== DUN1 DNA damage response protein kinase DUN1, Saccharomyces cerevisiae ==

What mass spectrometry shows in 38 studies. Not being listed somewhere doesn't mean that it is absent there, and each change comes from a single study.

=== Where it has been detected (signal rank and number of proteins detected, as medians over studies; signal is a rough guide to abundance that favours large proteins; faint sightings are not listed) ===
cultured cells; rank 2300 of 3900 (30 studies, middle half 1600 to 2500)

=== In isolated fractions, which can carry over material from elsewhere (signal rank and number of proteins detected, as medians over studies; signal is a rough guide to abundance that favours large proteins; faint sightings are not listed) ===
cultured cells, chromatin; rank 1100 of 4600 (1 study)

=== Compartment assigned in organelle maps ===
nucleus; yeast cells

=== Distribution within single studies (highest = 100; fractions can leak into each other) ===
fractions of cultured cells: carbonate-washed membranes 100, crude membranes 79, ER membranes, Rtn1 immunoisolation 79, whole 53

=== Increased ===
37 °C for 60 min vs 25 °C, Hsf1-depleted Msn2/4-deleted cells — Saccharomyces cerevisiae cells — 2× (n=3)
oleate vs glucose as carbon source — whole cells of Saccharomyces cerevisiae strain BY4741 — 1.6× (n=4)

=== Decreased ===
42 °C for 30 min vs 25 °C — soluble fraction of Saccharomyces cerevisiae cultures — 3.6× (n=6)
46 °C for 30 min vs 25 °C — soluble fraction of Saccharomyces cerevisiae cultures — quantified only in 25 °C (n=3)
prior heat shock vs no heat shock, 1 h glucose starvation — haploid Saccharomyces cerevisiae cells grown in SCD medium — 1.5× (n=4)

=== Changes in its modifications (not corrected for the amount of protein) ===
S10 phosphorylation (P39009): nitrogen starvation vs exponential growth, wild type — Saccharomyces cerevisiae wild-type cells grown in synthetic dextrose complete medium — 4× lower (n=6)
S141 phosphorylation (P39009): heat shock vs exponential growth, both untreated — Saccharomyces cerevisiae cells grown in SD medium — 4.3× lower (n=3)